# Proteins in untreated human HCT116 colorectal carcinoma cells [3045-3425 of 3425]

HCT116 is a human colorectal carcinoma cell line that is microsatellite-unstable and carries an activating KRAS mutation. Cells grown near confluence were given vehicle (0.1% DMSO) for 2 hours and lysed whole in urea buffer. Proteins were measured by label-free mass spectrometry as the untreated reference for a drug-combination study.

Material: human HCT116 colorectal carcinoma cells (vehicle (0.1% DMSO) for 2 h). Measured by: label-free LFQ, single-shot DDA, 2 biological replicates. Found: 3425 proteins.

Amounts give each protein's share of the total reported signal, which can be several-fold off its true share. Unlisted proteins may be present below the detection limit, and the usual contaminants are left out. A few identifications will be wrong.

Gene name	Amount (ppm)	Seen in
RALBP1	6.9	2/2
GNL3L	6.9	1/2
VAMP7	6.9	1/2
ATE1	6.9	1/2
SPTLC1	6.8	1/2
QSER1	6.8	2/2
STRBP	6.8	1/2
FAM83H	6.8	2/2
THOC5	6.8	1/2
DHX33	6.8	1/2
OSBPL3	6.8	2/2
CTPS2	6.7	1/2
NAGK	6.7	1/2
NME3	6.7	1/2
PUM2	6.7	1/2
FCF1	6.7	1/2
CIAO2A	6.6	1/2
HSF1	6.6	1/2
MFN2	6.6	1/2
RSU1	6.5	1/2
TTC5	6.5	2/2
MAGED1	6.5	2/2
EIF2AK4	6.5	2/2
LHPP	6.5	1/2
LDAH	6.5	1/2
SRPK2	6.5	1/2
CERS2	6.4	1/2
COMMD4	6.4	2/2
TRIOBP	6.4	1/2
REEP5	6.4	1/2
DDX55	6.4	2/2
KCMF1	6.4	1/2
DUS3L	6.4	1/2
EGFL7	6.4	1/2
SNRNP27	6.4	1/2
TRMT2A	6.4	1/2
DPH6	6.3	2/2
MRPL20	6.3	1/2
ACADS	6.3	2/2
IWS1	6.3	1/2
OCC1	6.3	2/2
AK6	6.3	1/2
DLGAP4	6.2	2/2
PRNP	6.2	1/2
SCAF4	6.2	1/2
CTH	6.2	1/2
RAP2C	6.2	1/2
TXNDC9	6.2	1/2
SYNJ2BP	6.2	1/2
SCAF11	6.2	1/2
C1orf52	6.2	1/2
ZC3H13	6.1	2/2
MAP2K7	6.1	2/2
STXBP4	6.1	1/2
PLGRKT	6.1	1/2
SHCBP1	6.1	2/2
POGZ	6.1	2/2
CDK6	6.1	1/2
TTI2	6	2/2
NDC80	6	2/2
SCD	6	1/2
FRG1	6	1/2
DR1	5.9	1/2
S100A2	5.9	1/2
FAIM	5.9	1/2
MAVS	5.9	1/2
POLE	5.9	1/2
POLE2	5.9	1/2
SPTBN2	5.9	2/2
MKLN1	5.9	1/2
LAMTOR4	5.9	1/2
RPAP1	5.8	2/2
CIT	5.8	1/2
CTU1	5.8	1/2
UBR1	5.8	1/2
PALD1	5.8	1/2
USP13	5.8	1/2
MARK2	5.7	1/2
AFTPH	5.7	2/2
AKT1S1	5.7	1/2
AURKA	5.7	1/2
DDRGK1	5.7	1/2
ASMTL	5.7	1/2
SCO2	5.7	1/2
FAM91A1	5.6	2/2
EXOC1	5.6	1/2
RELCH	5.6	1/2
SLC30A7	5.6	1/2
STK10	5.6	2/2
SRSF8	5.6	2/2
PAK4	5.6	1/2
COG3	5.6	1/2
IRF2BP1	5.6	1/2
MED18	5.5	1/2
RAC2	5.5	1/2
PCF11	5.5	2/2
ANKZF1	5.5	1/2
NSMCE2	5.5	1/2
TMED3	5.4	1/2
TELO2	5.4	1/2
POLR1F	5.4	1/2
GNPAT	5.4	1/2
MORF4L2	5.4	2/2
RPS6KB1	5.4	1/2
NEU1	5.4	1/2
PARD3	5.4	2/2
SMG8	5.4	1/2
PBRM1	5.4	2/2
MED29	5.4	1/2
PSMG4	5.4	2/2
NEPRO	5.4	1/2
TTC19	5.3	1/2
ACBD6	5.3	1/2
PC	5.2	1/2
CTCF	5.2	1/2
GNG10/DNAJC25	5.2	2/2
MTIF2	5.1	2/2
RCOR1	5.1	1/2
CDCA3	5.1	2/2
REXO4	5.1	1/2
LRRC58	5	1/2
FIBP	5	1/2
NAA35	5	1/2
NHSL3	5	1/2
MAP3K7	5	1/2
ATG7	5	1/2
BCL9L	5	2/2
ANAPC4	5	1/2
KIF1B	5	1/2
ERCC2	4.9	2/2
SLFN5	4.9	1/2
NCAPD3	4.9	2/2
CRIPT	4.9	2/2
MON2	4.9	2/2
BLOC1S2	4.9	1/2
UACA	4.8	1/2
TMEM126A	4.8	1/2
FAS	4.8	1/2
BCAR1	4.8	1/2
UBE2G1	4.8	1/2
ZMAT2	4.8	1/2
DDX28	4.8	1/2
NUSAP1	4.7	2/2
ZFYVE16	4.7	2/2
PTPN6	4.7	1/2
MAZ	4.7	1/2
INTS7	4.7	1/2
DIP2B	4.7	1/2
NAB2	4.7	1/2
CERT1	4.7	1/2
PPP2R5C	4.7	2/2
HSD17B8	4.7	1/2
RBM19	4.7	1/2
PARS2	4.7	1/2
COG2	4.7	1/2
CCZ1/CCZ1B	4.6	1/2
FBXL18	4.6	2/2
REEP6	4.6	1/2
NELFCD	4.6	1/2
NRBP1	4.6	1/2
RIPK2	4.6	2/2
EIF4ENIF1	4.6	1/2
RPTOR	4.6	1/2
IREB2	4.6	1/2
HIF1AN	4.5	1/2
SMYD3	4.5	1/2
UBE3C	4.5	1/2
INTS5	4.5	2/2
RIGI	4.5	1/2
CCND1	4.5	1/2
ANAPC1	4.5	1/2
PIK3R4	4.4	1/2
B4GALT5	4.4	2/2
GOLIM4	4.4	1/2
IFIT1	4.3	1/2
GSTM4/GSTM1	4.3	1/2
ACY1	4.3	1/2
GLE1	4.3	1/2
POLB	4.3	1/2
ASDURF	4.3	1/2
XPO4	4.2	1/2
SLC25A15	4.2	1/2
NGLY1	4.2	1/2
SLC35F2	4.2	1/2
ALG2	4.2	1/2
CNOT11	4.2	1/2
ZYG11B	4.2	2/2
PET100	4.2	1/2
TDP2	4.2	1/2
SOD2	4.1	1/2
RWDD4	4.1	1/2
RPS6KA4	4.1	1/2
RRAGC/RRAGD	4.1	1/2
ERCC3	4.1	1/2
NSMCE1	4.1	1/2
RBM6	4.1	1/2
MAPK8/MAPK10	4.1	1/2
AMFR	4	1/2
ANKMY2	4	1/2
APC	4	1/2
EPHB4	4	1/2
TMEM30A	4	1/2
HSPA12A	4	1/2
EEF2K	4	1/2
IFI35	4	1/2
TCEAL4	4	1/2
CPNE2	4	1/2
CLN5	3.9	1/2
SP3	3.9	2/2
YIPF6	3.9	1/2
IFIT3	3.9	1/2
TFAP4	3.9	2/2
MORF4L1	3.9	1/2
GPALPP1	3.9	1/2
SMTN	3.9	1/2
ZCCHC7	3.9	1/2
ARHGDIB	3.8	1/2
NSMCE4A	3.8	2/2
RUFY1	3.8	1/2
YIPF3	3.8	1/2
EML3	3.8	1/2
RPL26L1	3.8	1/2
VPS37B	3.8	1/2
COG7	3.8	1/2
PHIP	3.8	1/2
MED19	3.7	1/2
NOL8	3.7	1/2
TMEM209	3.7	1/2
ATP2C1	3.7	1/2
HIP1	3.6	1/2
ARL2	3.6	1/2
WDR73	3.6	1/2
FBXO7	3.6	1/2
TMEM161A	3.6	2/2
PTDSS1	3.6	1/2
SEC63	3.6	1/2
RAD51	3.6	1/2
EEFSEC	3.6	1/2
MAPKAPK2	3.5	1/2
CIZ1	3.5	1/2
GFM2	3.5	1/2
PGGT1B	3.5	1/2
EIF2D	3.5	1/2
TMED1	3.5	1/2
CSTF2T	3.4	1/2
EXOC8	3.4	1/2
ODR4	3.4	1/2
CIB1	3.4	1/2
GRHL2	3.4	1/2
UBP1	3.4	1/2
FNBP4	3.4	1/2
ALKBH1	3.4	1/2
NOA1	3.4	1/2
CBR4	3.4	1/2
DGKA	3.4	1/2
BICD2	3.3	1/2
SAP130	3.3	1/2
SLC38A10	3.3	1/2
INPP5K	3.2	1/2
USP8	3.2	1/2
TRMT10A	3.2	2/2
DPH1	3.2	1/2
TRIP10	3.2	1/2
GOLM2	3.2	1/2
SMURF2	3.2	1/2
DENND10/DENND10P1	3.2	1/2
RAB12	3.2	1/2
RPP38	3.2	1/2
MOCS2	3.1	1/2
HDAC6	3.1	1/2
ZNF346	3.1	1/2
SKA3	3.1	1/2
ARHGAP35	3.1	1/2
SRR	3	1/2
TAF4	3	1/2
BNIP2	3	1/2
PROCR	3	1/2
CYBA	3	1/2
TGOLN2	3	1/2
CD320	3	1/2
GOLGA1	3	1/2
MTA3	3	1/2
EHMT2	2.9	1/2
FBXO3	2.9	1/2
COX15	2.9	1/2
RPAP2	2.9	1/2
VIPAS39	2.9	1/2
STX18	2.9	1/2
SDE2	2.9	1/2
PTPN12	2.8	1/2
TPRKB	2.8	1/2
FHIP2A	2.8	1/2
NIPBL	2.8	1/2
CASP8	2.8	1/2
PLD3	2.8	1/2
NFYC	2.8	1/2
NSUN6	2.8	1/2
HAX1	2.7	1/2
METTL15	2.7	1/2
CENPB	2.7	1/2
NFKBIB	2.7	1/2
PKIB	2.7	1/2
TBCC	2.7	1/2
LEMD3	2.7	1/2
UCKL1	2.7	1/2
SRBD1	2.7	1/2
NR2C2AP	2.7	1/2
ECE1	2.7	1/2
TMEM106B	2.7	1/2
THEM6	2.7	1/2
CRMP1	2.7	1/2
BAZ2A	2.6	1/2
ASB6	2.6	1/2
TIMMDC1	2.6	1/2
BCL2L13	2.6	1/2
ARMC8	2.6	1/2
SMYD2	2.5	1/2
KNTC1	2.5	1/2
CAPN7	2.5	1/2
ANAPC2	2.5	1/2
INTS10	2.5	1/2
DCBLD2	2.5	1/2
FDFT1	2.5	1/2
RAI14	2.5	1/2
SLU7	2.4	1/2
PPIP5K2	2.4	1/2
GNB1L	2.4	1/2
P4HTM	2.4	1/2
PJA2	2.4	1/2
TRAF6	2.3	1/2
PPIL2	2.3	1/2
NAA30	2.3	1/2
SGF29	2.3	1/2
ANKS1A	2.3	1/2
MVB12A	2.2	1/2
NOM1	2.2	1/2
TTF2	2.2	1/2
MRPS18C	2.2	1/2
CACUL1	2.2	1/2
SPTY2D1	2.1	1/2
GPRIN1	2.1	1/2
CCDC186	2.1	1/2
GPC1	2.1	1/2
TBC1D24	2.1	1/2
NSRP1	2.1	1/2
LRRFIP2	2.1	1/2
WASF1	2	1/2
CDC45	2	1/2
B3GAT3	2	1/2
MFN1	2	1/2
RELB	2	1/2
BRAP	2	1/2
GGPS1	2	1/2
NUP42	2	1/2
CSNK1E	1.9	1/2
PSMB9	1.9	1/2
CSNK1G2/CSNK1G3	1.9	1/2
TWNK	1.9	1/2
APOBEC3F	1.8	1/2
ACOT11	1.8	1/2
ANKRD52	1.8	1/2
PANK2	1.8	1/2
HAUS5	1.8	1/2
CCDC134	1.7	1/2
AKAP17A	1.7	1/2
MED31	1.7	1/2
RHOT1	1.7	1/2
ICAM1	1.6	1/2
ZNF385A	1.5	1/2
KLF16	1.4	1/2
ARFGEF1	1.3	1/2
CEP41	1.3	1/2
STAMBPL1	1.2	1/2
SLC12A4/SLC12A6	1.2	1/2
CAMSAP2	1.1	1/2
NMT2	1.1	1/2
RFC1	1	1/2
HS1BP3	1	1/2
DPYSL5	0.62	1/2
RAD54B	0.56	1/2
ENPP1	0.46	1/2